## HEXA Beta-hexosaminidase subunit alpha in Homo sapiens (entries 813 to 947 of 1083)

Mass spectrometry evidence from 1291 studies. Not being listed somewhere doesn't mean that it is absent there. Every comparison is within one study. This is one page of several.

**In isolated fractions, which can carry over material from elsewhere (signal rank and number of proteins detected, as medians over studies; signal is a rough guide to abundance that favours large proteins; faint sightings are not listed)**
fibroblasts, organelles (Homo sapiens with Murine respirovirus): no. 900 of 6700 (1 study)
LoVo cells, extracellular vesicles: no. 490 of 2000 (1 study)
cancer-associated fibroblasts, culture medium: no. 710 of 4100 (1 study)
HEK293T cells, mitochondria: no. 590 of 2800 (1 study)
iPSC-derived cardiomyocytes, culture medium: no. 460 of 1500 (1 study)
HUVEC, culture medium: no. 660 of 3100 (1 study)
amniotic fluid, extracellular vesicles: no. 780 of 4100 (2 studies, 600 to 950)
MCF7 cells, membrane and organelle fraction: no. 530 of 1800 (1 study)
retinal pigment epithelium, mitochondria-enriched fraction: no. 800 of 4100 (1 study)
IMR-90 cells, soluble fraction: no. 1000 of 7100 (1 study)
HS-5 cells, culture medium: no. 550 of 1900 (1 study)
SH-SY5Y cells, mitochondria: no. 690 of 3000 (1 study)
myeloma plasma cells, cell surface: no. 580 of 2000 (1 study)
MIA PaCa-2 cells, soluble fraction: no. 580 of 2000 (1 study)
U2OS cells, mitochondria: no. 600 of 2100 (1 study)
MOLM-13 cells, mitochondria: no. 600 of 2100 (1 study)
HEK293F cells, cytoplasm: no. 1000 of 5700 (1 study)
HEK293 cells, soluble fraction: no. 910 of 4300 (1 study)
foreskin fibroblasts, cytoplasm: no. 1100 of 5900 (1 study)
NLF cells, plasma membrane: no. 960 of 4300 (1 study)
Jurkat cells, extracellular vesicles: no. 1000 of 4600 (1 study)
retina, lysis buffer extract: no. 1000 of 4400 (1 study)
K562 cells, mitochondria: no. 880 of 3100 (1 study)
pancreatic cancer cell lines, cell surface: no. 1000 of 3600 (1 study)
NBL-S cells, plasma membrane: no. 1200 of 4800 (1 study)
BEAS-2B cells, cytoplasm: no. 1000 of 3800 (1 study)
LAPC-4 cells, extracellular vesicles: no. 1300 of 5600 (1 study)
HCT116 cells, membranes: no. 1100 of 3800 (1 study)
Huh7 cells, cytoplasm: no. 1400 of 5700 (1 study)
SK-N-BE(2)-C cells, plasma membrane: no. 1300 of 4900 (1 study)
HEK293 cells, nucleoplasm: no. 1200 of 4000 (1 study)
SK-N-AS cells, plasma membrane: no. 1300 of 4400 (1 study)
HEK293T cells, microsomes: no. 1700 of 6400 (1 study)

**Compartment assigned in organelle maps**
lysosome: Flp-In 293 cells, MRC-5 cells, fibroblasts, HFFF2 cells, U2OS cells, liver, HEK293 cells, SGBS adipocytes, SGBS preadipocytes, iNeurons, CFBE41o- cells, A549 cells

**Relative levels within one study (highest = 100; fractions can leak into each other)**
biliary tract cancer cell lines 100, skin cancer cell lines 97, central nervous system cancer cell lines 82, pancreas cancer cell lines 73, down to haematopoietic and lymphoid cancer cell lines 41
HCC1569 cells 100, MCF7 cells 93, SK-BR-3 cells 90, HCC70 cells 68, down to BT-549 cells 43
HCC1419 cells 100, MCF7 cells 93, BT-20 cells 73, MDA-MB-157 cells 71, down to T47D cells 43
foreskin fibroblasts 100, embryoid bodies 33, induced pluripotent stem cells 25
HT-29 cells 100, RKO cells 80, induced pluripotent stem cells 52
foreskin fibroblasts 100, embryoid bodies 58, embryonic stem cells 41
foreskin fibroblasts 100, embryoid bodies 86, embryonic stem cells 50
MCF7 cells 100, MDA-MB-415 cells 91, BT-20 cells 62, T47D cells 18, down to HCC1937 cells 9
adipose-derived mesenchymal stromal cells culture medium 100, dermal fibroblasts culture medium 60, dermal fibroblasts extracellular vesicles 6, adipose-derived mesenchymal stromal cells extracellular vesicles 5
MM1 cells 100, Mono-Mac-6 cells 77, ML-2 cells 62, U-937 cells 57, down to HEL92.1.7 cells 10
SK-MEL-3 cells 100, SH-4 cells 47, G-361 cells 39, SK-MEL-1 cells 36, down to A375 cells 26
TALL-104 cells 100, Kasumi-10 cells 84, COG-LL-355h cells 65, COG-LL-394h cells 61, down to MN-60 cells 22
TT cells 100, SU.86.86 cells 44, KYSE-270 cells 19, COR-L24 cells 6
SK-N-AS cells 100, Jurkat cells 94, HEK293T cells 85, CAL-33 cells 47
stromal vascular fraction 100, white adipose tissue 41, adipocytes 14
HEK293T cells 100, RPE1 cells 98, U2OS cells 81, HCT116 cells 43
PLC/PRF/5 cells 100, HuH-6 cells 77, HepG2 cells 69, SNU-387 cells 63, down to HLE cells 15
SK-MEL-2 cells 100, NCI-H2030 cells 62, MCF7 cells 62, K562 cells 51, down to NCI-H1975 cells 23
PANC-1 cells 100, HPAC cells 41, MIA PaCa-2 cells 40, AsPC-1 cells 19, down to Panc 10.05 cells 13
PLC/PRF/5 cells 100, Huh-6 cells 77, HepG2 cells 69, SNU-387 cells 63, down to HLE cells 15
NCI-H1975 cells culture medium 100, NCI-H1437 cells culture medium 96, NCI-H23 cells culture medium 23
PANC-1 and stellate cell co-culture 100, PANC-1 cells 93
NIH:OVCAR-3 cells 100, JHOC-5 cells 74, IGROV1 cells 60, CaOV3 cells 59, down to ES-2 cells 33
fractions of HEK293T cells: REEP5-positive ER membrane vesicles 100, microsomes 35, whole 23
fractions of HEK293T cells: SEC61b-positive ER membrane vesicles 100, microsomes 44, whole 27
fractions of MDA-MB-231 cells: motile vesicles 100, blebbisomes 87, large extracellular vesicles 81, small extracellular vesicles 34

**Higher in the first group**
6 Gy irradiation (48 h) vs untreated, in PBRM1 knockout cells — human 1BR3-hTERT immortalized fibroblasts — 1.9× (n=2)
PeS-9 (4 µM, 48 h) vs DMSO vehicle — human 22Rv1 prostate cancer cells — 2× (n=3)
gefitinib (48 h) vs untreated, both with control siRNA — human A431 epidermoid carcinoma cells — 1.4× (n=3)
bleomycin (60 ug/mL, 72 h) vs DMSO control — human A549 lung adenocarcinoma cells — 1.5× (n=5)
PRDX6 knockdown vs control siRNA, both with 4 Gy ionizing radiation — human A549 lung carcinoma cells — 5.1× (n=3)
doxycycline-induced EWSR1-FLI1 knockdown vs untreated — human A673 Ewing sarcoma cells with doxycycline-inducible EWSR1-FLI1 shRNA — 1.9× (n=3)
EBV infection (7 days) vs uninfected — primary B cells isolated from human peripheral blood and cultured — 1.4× (n=3)
EBV infection (14 days) vs uninfected — primary B cells isolated from human peripheral blood and cultured — 1.6× (n=3)
EBV infection (28 days) vs uninfected — primary B cells isolated from human peripheral blood and cultured — 1.8× (n=3)
hESC-macrophage engraftment vs no macrophages, day 3 — engineered cardiac microtissues from human embryonic stem cell-derived cardiomyocytes and fibroblasts — 2.1× (n=7)
hESC-macrophage engraftment vs no macrophages, day 14 — engineered cardiac microtissues from human embryonic stem cell-derived cardiomyocytes and fibroblasts — 2.1× (n=9)
TWS119 (7 µmol/L) vs DMSO — chronically stimulated human primary CD8+ T cells expanded in culture — 2.3× (n=3)
day 43 vs day 0 of differentiation — human cerebral organoids derived from stem cells — 1.3× (n=4)
day 70 vs day 0 of differentiation — human cerebral organoids derived from stem cells — 1.4× (n=4)
day 120 vs day 0 of differentiation — human cerebral organoids derived from stem cells — 1.7× (n=4)
cortical organoids (IDMA medium) vs undifferentiated iPSCs — 10-week cortical organoids differentiated from human induced pluripotent stem cells vs human induced pluripotent stem cells (UCLiOO017-A-1 line) — 2.4× (n=3)
cortical organoids (BrainPhys medium) vs undifferentiated iPSCs — 10-week cortical organoids differentiated from human induced pluripotent stem cells vs human induced pluripotent stem cells (UCLiOO017-A-1 line) — 2× (n=3)
Torin plus ATR inhibitor vs Torin alone — cultured human cells (FamC set) — 1.4× (n=4)
Torin vs DMSO — cultured human cells (FamB set) — 1.3× (n=4)
Torin plus ATR inhibitor vs Torin alone — cultured human cells (FamB set) — 1.5× (n=4)
60 days of differentiation vs undifferentiated stem cells — human neocortex-derived neuroepithelial stem cell cultures — 3.6× (n=3)
90 days of differentiation vs undifferentiated stem cells — human neocortex-derived neuroepithelial stem cell cultures — 2.8× (n=3)
120 days of differentiation vs undifferentiated stem cells — human neocortex-derived neuroepithelial stem cell cultures — 3.9× (n=2)
embryoid body differentiation vs undifferentiated stem cells — embryoid bodies differentiated from human H9 embryonic stem cells vs human H9 embryonic stem cells — 1.4× (n=3)
embryoid body differentiation vs undifferentiated stem cells — embryoid bodies differentiated from human HS980 embryonic stem cells vs human HS980 embryonic stem cells — 1.7× (n=3)
doxycycline-induced EWSR1-FLI1 knockdown vs untreated — human EW-1 Ewing sarcoma cells with doxycycline-inducible EWSR1-FLI1 shRNA — 2.2× (n=3)
doxycycline-induced EWSR1-FLI1 knockdown vs untreated — human EW-22 Ewing sarcoma cells with doxycycline-inducible EWSR1-FLI1 shRNA — 2.1× (n=3)
doxycycline-induced EWSR1-FLI1 knockdown vs untreated — human EW-7 Ewing sarcoma cells with doxycycline-inducible EWSR1-FLI1 shRNA — 1.5× (n=3)
differentiated glioma cells vs glioma stem-like cells — conditioned medium of patient-derived human glioblastoma cell lines MGG4, MGG6 and MGG8 — 3.7× (n=3)
YRDC knockdown vs control knockdown, both in high threonine medium — human GSC456 glioblastoma stem cells — 2.2× (n=4)
gefitinib-resistant HCC827/GR vs parental HCC827 — human HCC827 lung adenocarcinoma cells — 1.8× (n=3)
MRPS27 knockout vs wild type — human HEK293 cells — 2.1× (n=4)
ATP5F1B knockout vs wild type — human HEK293 cells — 2.1× (n=3)
SDHA knockout vs control — human HEK293 cells — 1.6× (n=3)
cysteine-free medium vs complete medium (24 h) — human HEK293T cells — 1.6× (n=4)
14 days on 2D polystyrene vs day 0 — CD34-positive hematopoietic stem cells from mobilized peripheral blood of healthy donors, expanded in vitro — 1.8× (n=4)
14 days on 3D PDMS scaffolds vs day 0 — CD34-positive hematopoietic stem cells from mobilized peripheral blood of healthy donors, expanded in vitro — 1.9× (n=4)
PHD2 and GSTP1 double knockout vs control — human HT29 colorectal cancer cells — 2.6× (n=3)
ionizing radiation-induced senescence vs proliferating cells — human hTERT RPE-1 retinal pigment epithelial cells — 2.6× (n=4)
10 µM DUBTAC A1 (48 h) vs DMSO — human Huh7 cells — 1.6× (n=3)
replicative senescent vs proliferative — NP-40-insoluble fraction of human IMR90 lung fibroblasts — 2× (n=4)
replicative senescent vs proliferative, both ATP-supplemented — NP-40-insoluble fraction of human IMR90 lung fibroblasts — 2.1× (n=4)
replicative senescent vs proliferative — NP-40-soluble fraction of human IMR90 lung fibroblasts — 1.6× (n=4)
replicative senescent vs proliferative, both ATP-supplemented — NP-40-soluble fraction of human IMR90 lung fibroblasts — 1.6× (n=4)
replicative senescent vs proliferative — total lysate of human IMR90 lung fibroblasts — 1.6× (n=4)
induced hepatocytes vs iPSCs, both control — induced hepatocytes differentiated from human iPSCs in culture vs human induced pluripotent stem cells — 5.9× (n=5)
differentiation time point 10 vs time point 1 — human iPSC-derived NGN2-induced glutamatergic neurons — 3.3× (n=2)
day 4 vs day 0 of neuronal differentiation — H9 human embryonic stem cells differentiating into induced neurons by NGN2 induction — 1.8× (n=2)
day 6 vs day 0 of neuronal differentiation — H9 human embryonic stem cells differentiating into induced neurons by NGN2 induction — 1.7× (n=2)
day 8 vs day 0 of neuronal differentiation — H9 human embryonic stem cells differentiating into induced neurons by NGN2 induction — 1.7× (n=2)
day 10 vs day 0 of neuronal differentiation — H9 human embryonic stem cells differentiating into induced neurons by NGN2 induction — 1.7× (n=2)
day 12 vs day 0 of neuronal differentiation — H9 human embryonic stem cells differentiating into induced neurons by NGN2 induction — 1.5× (n=2)
day 7 of neuronal induction vs undifferentiated iPSCs — human iPSC-derived cells carrying doxycycline-inducible NGN2, cultured feeder-free — 1.6× (n=3)
day 14 of neuronal induction vs undifferentiated iPSCs — human iPSC-derived cells carrying doxycycline-inducible NGN2, cultured feeder-free — 1.5× (n=3)
day 60 vs day 5 of maturation, cTnC D65A mutant — human iPSC-derived cardiomyocytes — 3.3× (n=3)
day 17 of differentiation vs day 0 — human induced pluripotent stem cells differentiated into keratinocytes in culture — 2.7× (n=5)
day 9 of differentiation vs day 0 iPSCs — human Ff-I01 iPSCs differentiated into hepatocyte-like cells in 2D culture — 2.5× (n=3)
day 11 of differentiation vs day 0 iPSCs — human Ff-I01 iPSCs differentiated into hepatocyte-like cells in 2D culture — 3.7× (n=3)
day 13 of differentiation vs day 0 iPSCs — human Ff-I01 iPSCs differentiated into hepatocyte-like cells in 2D culture — 4.4× (n=3)
day 17 of differentiation vs day 0 iPSCs — human Ff-I01 iPSCs differentiated into hepatocyte-like cells in 2D culture — 10× (n=2)
day 21 of differentiation vs day 0 iPSCs — human Ff-I01 iPSCs differentiated into hepatocyte-like cells in 2D culture — 9.8× (n=3)
PMA vs untreated, in SNORD91A-inactivated cells — human K562 cells with SNORD91A gene inactivated — 1.6× (n=4)
MYLIP knockdown vs non-targeting control — lysosomes isolated by Lyso-IP from human K562 CRISPRi cells (total lysosomal extract) — 1.5× (n=3)
chromophobe renal cell carcinoma tumour vs adjacent healthy kidney tissue — adjacent non-tumour kidney tissue from patients with chromophobe renal cell carcinoma — 4.9× (n=10)
differentiation day 1 (24 h) vs proliferating myoblasts (day -1) — immortalized human KM155C25 skeletal muscle satellite cells — 1.4× (n=3)
differentiation day 2 (48 h) vs proliferating myoblasts (day -1) — immortalized human KM155C25 skeletal muscle satellite cells — 1.6× (n=3)
differentiation day 3 (72 h) vs proliferating myoblasts (day -1) — immortalized human KM155C25 skeletal muscle satellite cells — 1.5× (n=3)
differentiation day 4 (96 h) vs proliferating myoblasts (day -1) — immortalized human KM155C25 skeletal muscle satellite cells — 1.6× (n=3)
severe alcohol-related hepatitis vs alcohol-related cirrhosis — RIPA-soluble protein fraction of human liver tissue — 2.1× (n=12)
LNCaP prostate cancer cells vs benign RWPE-1 cells, both in MEM — human LNCaP prostate cancer cells vs human RWPE-1 benign prostate epithelial cells — 3.8× (n=3)
compound T (48 h) vs DMSO — human LNCaP cells — 1.7× (n=3)
CL1-5 cell line vs CL1-0 cell line — membrane proteins from human lung adenocarcinoma cell lines — 1.8× (n=3)
M1 macrophages vs monocytes — monocyte-derived myeloid cells from healthy human blood donors vs monocytes from healthy human blood donors — 2.2× (n=3)
M2 macrophages vs monocytes — monocyte-derived myeloid cells from healthy human blood donors vs monocytes from healthy human blood donors — 2.3× (n=3)
co-culture with neural progenitor cells vs spheroids alone — human MCF-7 breast cancer cells FACS-sorted from 3D spheroids — 1.6× (n=4)